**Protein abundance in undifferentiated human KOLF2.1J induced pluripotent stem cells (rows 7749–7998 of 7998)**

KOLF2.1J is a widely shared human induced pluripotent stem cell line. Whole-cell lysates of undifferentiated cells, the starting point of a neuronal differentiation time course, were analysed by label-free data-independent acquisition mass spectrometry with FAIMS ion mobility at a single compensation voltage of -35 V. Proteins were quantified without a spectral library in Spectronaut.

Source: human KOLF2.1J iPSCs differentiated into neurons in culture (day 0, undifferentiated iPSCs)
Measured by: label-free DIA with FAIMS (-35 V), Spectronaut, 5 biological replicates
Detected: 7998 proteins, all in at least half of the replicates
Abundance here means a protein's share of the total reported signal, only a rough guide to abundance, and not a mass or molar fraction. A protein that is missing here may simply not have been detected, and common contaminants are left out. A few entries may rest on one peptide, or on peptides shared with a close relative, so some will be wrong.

rank	gene	description	amount (ppm)	seen in
7749	XKR7	XK-related protein 7	1.8	4/5
7750	NDRG1	Protein NDRG1	1.8	5/5
7751	GAS2L1	GAS2-like protein 1	1.8	5/5
7752	GNB4	Guanine nucleotide-binding protein subunit beta-4	1.8	3/5
7753	SLC8A2	Sodium/calcium exchanger 2	1.8	4/5
7754	MAGI3	Membrane-associated guanylate kinase, WW and PDZ domain-containing protein 3	1.7	5/5
7755	CRELD1	Protein disulfide isomerase CRELD1	1.7	5/5
7756	SYT7	Synaptotagmin-7	1.7	4/5
7757	COMMD2	COMM domain-containing protein 2	1.7	3/5
7758	TMEM198	Transmembrane protein 198	1.7	3/5
7759	HSBP1	Heat shock factor-binding protein 1	1.7	5/5
7760	ZFP91	E3 ubiquitin-protein ligase ZFP91	1.7	4/5
7761	RBKS	Ribokinase	1.7	4/5
7762	IGDCC4	Immunoglobulin superfamily DCC subclass member 4	1.7	3/5
7763	ZNF142	Zinc finger protein 142	1.7	3/5
7764	ZNF529	Zinc finger protein 529	1.7	3/5
7765	RMND5A	E3 ubiquitin-protein transferase RMND5A	1.7	5/5
7766	CCDC8	Coiled-coil domain-containing protein 8	1.7	3/5
7767	GDE1	Glycerophosphodiester phosphodiesterase 1	1.7	3/5
7768	ZEB2	Zinc finger E-box-binding homeobox 2	1.7	4/5
7769	ARSK	Arylsulfatase K	1.7	3/5
7770	TPM2	Tropomyosin beta chain	1.7	4/5
7771	SBNO2	Protein strawberry notch homolog 2	1.7	5/5
7772	PCDH11X	Protocadherin-11 X-linked	1.7	4/5
7773	GABARAP	Gamma-aminobutyric acid receptor-associated protein	1.7	5/5
7774	ABCD4	Lysosomal cobalamin transporter ABCD4	1.7	4/5
7775	HHIP	Hedgehog-interacting protein	1.7	3/5
7776	MBIP	MAP3K12-binding inhibitory protein 1	1.7	4/5
7777	USP27X	Ubiquitin carboxyl-terminal hydrolase 27	1.7	4/5
7778	ZFP90	Zinc finger protein 90 homolog	1.6	3/5
7779	TYSND1	Peroxisomal leader peptide-processing protease	1.6	4/5
7780	SLC9A6	Sodium/hydrogen exchanger 6	1.6	4/5
7781	TRAK2	Trafficking kinesin-binding protein 2	1.6	4/5
7782	ZNF70	Zinc finger protein 70	1.6	5/5
7783	PGS1	CDP-diacylglycerol--glycerol-3-phosphate 3-phosphatidyltransferase, mitochondrial	1.6	3/5
7784	UQCC5	Ubiquinol-cytochrome c reductase complex assembly factor 5	1.6	4/5
7785	RC3H2	Roquin-2	1.6	3/5
7786	CLSTN2	Calsyntenin-2	1.6	5/5
7787	CENPN	Centromere protein N	1.6	4/5
7788	CHD3	Chromodomain-helicase-DNA-binding protein 3	1.6	4/5
7789	NRCAM	Neuronal cell adhesion molecule	1.6	4/5
7790	TACC1	Transforming acidic coiled-coil-containing protein 1	1.6	5/5
7791	PCGF2	Polycomb group RING finger protein 2	1.6	5/5
7792	ENOX2	Ecto-NOX disulfide-thiol exchanger 2	1.6	3/5
7793	MDGA1	MAM domain-containing glycosylphosphatidylinositol anchor protein 1	1.6	3/5
7794	FAM210A	Protein FAM210A	1.6	3/5
7795	CLIP3	CAP-Gly domain-containing linker protein 3	1.6	4/5
7796	MTCL3	Microtubule cross-linking factor 3	1.6	4/5
7797	ALDH1A1	Aldehyde dehydrogenase 1A1	1.6	4/5
7798	AMOT	Angiomotin	1.5	5/5
7799	NEU3	Sialidase-3	1.5	3/5
7800	SLC25A44	Solute carrier family 25 member 44	1.5	4/5
7801	PLAT	Tissue-type plasminogen activator	1.5	5/5
7802	PHF19	PHD finger protein 19	1.5	5/5
7803	ZNF417/ZNF587	Zinc finger protein 417	1.5	5/5
7804	CRTC2	CREB-regulated transcription coactivator 2	1.5	3/5
7805	LRRC45	Leucine-rich repeat-containing protein 45	1.5	3/5
7806	LNPEP	Leucyl-cystinyl aminopeptidase	1.5	4/5
7807	GALNT6	Polypeptide N-acetylgalactosaminyltransferase 6	1.5	5/5
7808	BCKDK	Branched-chain alpha-ketoacid dehydrogenase kinase	1.5	3/5
7809	TSPAN13	Tetraspanin-13	1.5	5/5
7810	FBRS	Fibrosin	1.5	3/5
7811	ITM2B	Integral membrane protein 2B	1.5	3/5
7812	NDST2	Bifunctional heparan sulfate N-deacetylase/N-sulfotransferase 2	1.5	3/5
7813	ZNF740	Zinc finger protein 740	1.5	3/5
7814	NTRK2	BDNF/NT-3 growth factors receptor	1.5	4/5
7815	RIPOR1	Rho family-interacting cell polarization regulator 1	1.5	5/5
7816	NPR1	Atrial natriuretic peptide receptor 1	1.5	5/5
7817	MOCOS	Molybdenum cofactor sulfurase	1.5	4/5
7818	TULP4	Tubby-related protein 4	1.5	4/5
7819	ARHGEF17	Rho guanine nucleotide exchange factor 17	1.4	4/5
7820	SIAE	Sialate O-acetylesterase	1.4	4/5
7821	NSG1	Neuronal vesicle trafficking-associated protein 1	1.4	3/5
7822	HRC	Sarcoplasmic reticulum histidine-rich calcium-binding protein	1.4	3/5
7823	UGGT2	UDP-glucose:glycoprotein glucosyltransferase 2	1.4	5/5
7824	CRYBG3	Very large A-kinase anchor protein	1.4	5/5
7825	SAMD10	Sterile alpha motif domain-containing protein 10	1.4	4/5
7826	CNTROB	Centrobin	1.4	4/5
7827	PARD6A	Partitioning defective 6 homolog alpha	1.4	3/5
7828	CLTB	Clathrin light chain B	1.4	4/5
7829	ZNF354A	Zinc finger protein 354A	1.4	4/5
7830	SYT3	Synaptotagmin-3	1.4	5/5
7831	TIAM2	Rho guanine nucleotide exchange factor TIAM2	1.4	4/5
7832	B4GALNT3	Beta-1,4-N-acetylgalactosaminyltransferase 3	1.4	3/5
7833	UBL7	Ubiquitin-like protein 7	1.4	4/5
7834	CNTLN	Centlein	1.4	5/5
7835	MEIOC	Meiosis-specific coiled-coil domain-containing protein MEIOC	1.4	5/5
7836	C3orf33	Protein C3orf33	1.4	5/5
7837	ZNF680	Zinc finger protein 680	1.4	3/5
7838	PLSCR3	Phospholipid scramblase 3	1.4	3/5
7839	BORA	Protein aurora borealis	1.4	4/5
7840	KMT2C	Histone-lysine N-methyltransferase 2C	1.4	5/5
7841	DDA1	DET1- and DDB1-associated protein 1	1.4	3/5
7842	N4BP2L2	NEDD4 binding protein 2 like 2	1.4	5/5
7843	CTSZ	Cathepsin Z	1.3	3/5
7844	NCOA6	Nuclear receptor coactivator 6	1.3	5/5
7845	ZNF32	Zinc finger protein 32	1.3	3/5
7846	TRIM6	Tripartite motif-containing protein 6	1.3	4/5
7847	ANKRD13B	Ankyrin repeat domain-containing protein 13B	1.3	4/5
7848	ARHGAP22	Rho GTPase-activating protein 22	1.3	5/5
7849	KLHL20	Kelch-like protein 20	1.3	3/5
7850	TMEM170A	Transmembrane protein 170A	1.3	3/5
7851	ZNF33A	Zinc finger protein 33A	1.3	3/5
7852	MPZ	Myelin protein P0	1.3	3/5
7853	MAN2B2	Epididymis-specific alpha-mannosidase	1.3	5/5
7854	FAM111A	Serine protease FAM111A	1.3	4/5
7855	GRM7	Metabotropic glutamate receptor 7	1.3	5/5
7856	DNAJC15	DnaJ homolog subfamily C member 15	1.3	5/5
7857	KLHDC8B	Kelch domain-containing protein 8B	1.2	4/5
7858	GTF3A	Transcription factor IIIA	1.2	5/5
7859	TRMT2B	tRNA (uracil-5-)-methyltransferase homolog B	1.2	3/5
7860	BHLHA15	Class A basic helix-loop-helix protein 15	1.2	4/5
7861	NFKBIL1	NF-kappa-B inhibitor-like protein 1	1.2	4/5
7862	C2CD2L	Phospholipid transfer protein C2CD2L	1.2	4/5
7863	PRXL2B	Prostamide/prostaglandin F synthase	1.2	3/5
7864	ZNF431	Zinc finger protein 431	1.2	3/5
7865	PAK5	Serine/threonine-protein kinase PAK 5	1.2	4/5
7866	CD320	CD320 antigen	1.2	5/5
7867	PLA2G12A	Group XIIA secretory phospholipase A2	1.2	4/5
7868	CEND1	Cell cycle exit and neuronal differentiation protein 1	1.2	3/5
7869	ZCRB1	Zinc finger CCHC-type and RNA-binding motif-containing protein 1	1.2	4/5
7870	ZKSCAN2	Zinc finger protein with KRAB and SCAN domains 2	1.2	3/5
7871	CASP8AP2	CASP8-associated protein 2	1.2	4/5
7872	HYAL2	Hyaluronidase-2	1.2	3/5
7873	KIAA1191	Putative monooxygenase p33MONOX	1.2	4/5
7874	YAE1	Protein YAE1 homolog	1.1	3/5
7875	KAZN	Kazrin	1.1	5/5
7876	SORBS2	Sorbin and SH3 domain-containing protein 2	1.1	3/5
7877	ABCB10	ATP-binding cassette sub-family B member 10, mitochondrial	1.1	3/5
7878	AGFG2	Arf-GAP domain and FG repeat-containing protein 2	1.1	4/5
7879	THAP11	THAP domain-containing protein 11	1.1	4/5
7880	MTERF1	Transcription termination factor 1, mitochondrial	1.1	4/5
7881	SYT13	Synaptotagmin-13	1.1	3/5
7882	KLHL24	Kelch-like protein 24	1.1	3/5
7883	AFAP1L1	Actin filament-associated protein 1-like 1	1.1	3/5
7884	ZSWIM6	Zinc finger SWIM domain-containing protein 6	1.1	3/5
7885	KIZ	Centrosomal protein kizuna	1.1	4/5
7886	ABI3	ABI gene family member 3	1.1	3/5
7887	PEX5L	PEX5-related protein	1.1	4/5
7888	CEP112	Centrosomal protein of 112 kDa	1.1	3/5
7889	ST8SIA3	Alpha-N-acetylneuraminate alpha-2,8-sialyltransferase ST8SIA3	1.1	3/5
7890	MPND	MPN domain-containing protein	1.1	4/5
7891	B4GALT5	Beta-1,4-galactosyltransferase 5	1.1	5/5
7892	ATP6V1F	V-type proton ATPase subunit F	1.1	3/5
7893	TTBK1	Tau-tubulin kinase 1	1.1	3/5
7894	ZNF771	Zinc finger protein 771	1	3/5
7895	RALGPS1	Ras-specific guanine nucleotide-releasing factor RalGPS1	1	3/5
7896	VPS37D	Vacuolar protein sorting-associated protein 37D	1	3/5
7897	MAST3	Microtubule-associated serine/threonine-protein kinase 3	1	5/5
7898	IMMP1L	Mitochondrial inner membrane protease subunit 1	1	3/5
7899	SANBR	SANT and BTB domain regulator of class switch recombination	1	3/5
7900	HDX	Highly divergent homeobox	1	3/5
7901	KCNB2	Potassium voltage-gated channel subfamily B member 2	1	3/5
7902	CASKIN1	Caskin-1	1	3/5
7903	GPR50	Melatonin-related receptor	1	3/5
7904	NPTX1	Neuronal pentraxin-1	1	3/5
7905	TANC2	Protein TANC2	0.99	5/5
7906	AGPAT1	1-acyl-sn-glycerol-3-phosphate acyltransferase alpha	0.99	3/5
7907	IQSEC3	IQ motif and SEC7 domain-containing protein 3	0.97	3/5
7908	ZNF764	Zinc finger protein 764	0.97	3/5
7909	ADGRA3	Adhesion G protein-coupled receptor A3	0.96	4/5
7910	RBM24/RBM38	RNA-binding protein 24	0.95	5/5
7911	WDR47	WD repeat-containing protein 47	0.95	3/5
7912	RARA	Retinoic acid receptor alpha	0.94	4/5
7913	CCDC61	Centrosomal protein CCDC61	0.94	4/5
7914	INIP	SOSS complex subunit C	0.91	4/5
7915	IDH3A	Isocitrate dehydrogenase [NAD] subunit alpha, mitochondrial	0.91	3/5
7916	TCEAL5/TCEAL6/TCEAL3	Transcription elongation factor A protein-like 5	0.9	3/5
7917	LRIT1	Leucine-rich repeat, immunoglobulin-like domain and transmembrane domain-containing protein 1	0.9	4/5
7918	LRFN3	Leucine-rich repeat and fibronectin type-III domain-containing protein 3	0.89	3/5
7919	GDF15	Growth/differentiation factor 15	0.88	3/5
7920	HOMER2	Homer protein homolog 2	0.88	3/5
7921	NHS	Actin remodeling regulator NHS	0.88	3/5
7922	CCHCR1	Coiled-coil alpha-helical rod protein 1	0.87	3/5
7923	LRFN1	Leucine-rich repeat and fibronectin type III domain-containing protein 1	0.86	5/5
7924	DYNLT3	Dynein light chain Tctex-type 3	0.86	3/5
7925	DPP6	A-type potassium channel modulatory protein DPP6	0.86	3/5
7926	PDE4B	3',5'-cyclic-AMP phosphodiesterase 4B	0.86	3/5
7927	GAREM2	GRB2-associated and regulator of MAPK protein 2	0.84	5/5
7928	TMOD1	Tropomodulin-1	0.84	4/5
7929	SLC44A5	Choline transporter-like protein 5	0.83	3/5
7930	BHMT	Betaine--homocysteine S-methyltransferase 1	0.83	3/5
7931	ABCC10	ATP-binding cassette sub-family C member 10	0.82	3/5
7932	WNT5B	Protein Wnt-5b	0.81	3/5
7933	SHANK1	SH3 and multiple ankyrin repeat domains protein 1	0.8	3/5
7934	OSER1	Oxidative stress-responsive serine-rich protein 1	0.76	5/5
7935	CD248	Endosialin	0.76	3/5
7936	PRR3	Proline-rich protein 3	0.76	3/5
7937	KCTD21	BTB/POZ domain-containing protein KCTD21	0.75	4/5
7938	HS6ST1	Heparan-sulfate 6-O-sulfotransferase 1	0.75	3/5
7939	PCDH9	Protocadherin-9	0.73	4/5
7940	PITPNM2	Membrane-associated phosphatidylinositol transfer protein 2	0.72	5/5
7941	HECA	Headcase protein homolog	0.71	3/5
7942	TNC	Tenascin	0.71	3/5
7943	RASGRF2	Ras-specific guanine nucleotide-releasing factor 2	0.71	3/5
7944	PTP4A1	Protein tyrosine phosphatase type IVA 1	0.7	3/5
7945	ZDHHC6	Palmitoyltransferase ZDHHC6	0.69	3/5
7946	SIPA1	Signal-induced proliferation-associated protein 1	0.67	3/5
7947	CPEB3	Cytoplasmic polyadenylation element-binding protein 3	0.64	3/5
7948	CEP120	Centrosomal protein of 120 kDa	0.63	3/5
7949	SNX24	Sorting nexin-24	0.63	3/5
7950	ACAP3	Arf-GAP with coiled-coil, ANK repeat and PH domain-containing protein 3	0.62	3/5
7951	TMEM143	Transmembrane protein 143	0.61	4/5
7952	NKIRAS1	NF-kappa-B inhibitor-interacting Ras-like protein 1	0.6	3/5
7953	RHOBTB3	Rho-related BTB domain-containing protein 3	0.59	3/5
7954	TMEM39A	Transmembrane protein 39A	0.58	3/5
7955	SLC4A8	Electroneutral sodium bicarbonate exchanger 1	0.58	5/5
7956	GFOD1	Glucose-fructose oxidoreductase domain-containing protein 1	0.57	3/5
7957	GALNT17	Polypeptide N-acetylgalactosaminyltransferase 17	0.56	3/5
7958	KATNIP	Katanin-interacting protein	0.56	4/5
7959	UNC5C	Netrin receptor UNC5C	0.55	4/5
7960	COQ10B	Coenzyme Q-binding protein COQ10 homolog B, mitochondrial	0.55	4/5
7961	DLGAP3	Disks large-associated protein 3	0.54	3/5
7962	ATXN7L2	Ataxin-7-like protein 2	0.53	3/5
7963	SNPH	Syntaphilin	0.52	3/5
7964	RFTN1	Raftlin	0.5	3/5
7965	PAAF1	Proteasomal ATPase-associated factor 1	0.5	3/5
7966	SOX5	Transcription factor SOX-5	0.5	3/5
7967	HIVEP1	Zinc finger protein 40	0.49	3/5
7968	ABCA3	Phospholipid-transporting ATPase ABCA3	0.48	3/5
7969	SLIT1	Slit homolog 1 protein	0.48	4/5
7970	FAM210B	Protein FAM210B, mitochondrial	0.47	3/5
7971	RNF141	RING finger protein 141	0.47	3/5
7972	OLFM1	Noelin	0.47	3/5
7973	INPP1	Inositol polyphosphate 1-phosphatase	0.46	4/5
7974	IFT88	Intraflagellar transport protein 88 homolog	0.44	3/5
7975	LEPROTL1	Leptin receptor overlapping transcript-like 1	0.43	3/5
7976	ZC3H6	Zinc finger CCCH domain-containing protein 6	0.43	4/5
7977	USP45	Ubiquitin carboxyl-terminal hydrolase 45	0.43	4/5
7978	ZFTA	Zinc finger translocation-associated protein	0.41	3/5
7979	CCNI	Cyclin-I	0.41	3/5
7980	RADIL	Ras-associating and dilute domain-containing protein	0.4	3/5
7981	ELAPOR2	Endosome/lysosome-associated apoptosis and autophagy regulator family member 2	0.39	3/5
7982	TTLL7	Tubulin polyglutamylase TTLL7	0.38	4/5
7983	TBC1D19	TBC1 domain family member 19	0.33	3/5
7984	CLCN4	H(+)/Cl(-) exchange transporter 4	0.31	3/5
7985	NRIP1	Nuclear receptor-interacting protein 1	0.29	3/5
7986	IFT22	Intraflagellar transport protein 22 homolog	0.23	3/5
7987	ZNF778	Zinc finger protein 778	0.21	5/5
7988	PLEKHH3	Pleckstrin homology domain-containing family H member 3	0.21	4/5
7989	CRYAB	Alpha-crystallin B chain	0.2	3/5
7990	MSANTD4	Myb/SANT-like DNA-binding domain-containing protein 4	0.19	3/5
7991	ZNF446	Zinc finger protein 446	0.18	3/5
7992	ZNF486	Zinc finger protein 486	0.12	3/5
7993	FRY	Protein furry homolog	0.0016	4/5
7994	MFNG	Beta-1,3-N-acetylglucosaminyltransferase manic fringe	0.0011	3/5
7995	HAPLN4	Hyaluronan and proteoglycan link protein 4	0.0011	3/5
7996	SYNM	Synemin	0.0011	3/5
7997	CDC42SE2	CDC42 small effector protein 2	0.0011	3/5
7998	FBXW7	F-box/WD repeat-containing protein 7	0.0011	3/5